**Chlorocebus sabaeus F-box protein 7 (FBXO7)**

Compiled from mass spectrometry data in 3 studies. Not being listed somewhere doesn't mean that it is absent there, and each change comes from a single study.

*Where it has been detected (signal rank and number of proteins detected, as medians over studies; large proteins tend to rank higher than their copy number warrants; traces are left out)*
- Vero E6 cells (Chlorocebus sabaeus with Severe acute respiratory syndrome coronavirus 2): #2600 of 4300 (2 studies, 1100 to 4100)
- COS-7 cells: #4200 of 7900 (1 study)
- Vero E6 cells: #4300 of 6100 (1 study)